**Uncharacterized protein LOC100158394 isoform X1 (gatad2a.S) in Xenopus laevis**

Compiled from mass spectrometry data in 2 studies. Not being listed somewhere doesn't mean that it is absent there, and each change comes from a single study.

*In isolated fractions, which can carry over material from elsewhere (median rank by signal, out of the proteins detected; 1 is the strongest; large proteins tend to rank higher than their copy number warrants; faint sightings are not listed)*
egg extract, chromatin [rank 140 of 460 (1 study)]

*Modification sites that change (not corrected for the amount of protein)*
S262 phosphorylation (A0A8J0U284): Gwl depletion vs control antibody, at germinal vesicle breakdown — progesterone-matured Xenopus laevis oocytes injected with HA-TRIM21 mRNA — 7.4× lower (n=5)
S342 phosphorylation (A0A8J0U284): Gwl depletion vs control antibody, at germinal vesicle breakdown — progesterone-matured Xenopus laevis oocytes injected with HA-TRIM21 mRNA — 47× lower (n=5)
S342 phosphorylation (A0A8J0U284): Gwl depletion vs control antibody, 4 h after germinal vesicle breakdown — progesterone-matured Xenopus laevis oocytes injected with HA-TRIM21 mRNA — 18× lower (n=5)